## Trypanosoma cruzi Uncharacterized protein (Tc00.1047053504149.90)

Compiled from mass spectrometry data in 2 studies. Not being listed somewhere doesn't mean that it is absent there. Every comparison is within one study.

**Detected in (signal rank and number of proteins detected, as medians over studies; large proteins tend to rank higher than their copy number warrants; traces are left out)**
epimastigotes — #3100 of 7500 (1 study)
amastigotes — #2600 of 4700 (1 study)
cultured cells — #2200 of 3200 (1 study)

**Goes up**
metacyclic trypomastigotes vs epimastigotes — Trypanosoma cruzi Sylvio X10 metacyclic trypomastigotes purified from culture vs Trypanosoma cruzi Sylvio X10 epimastigotes from axenic culture — 1.7-fold (n=4)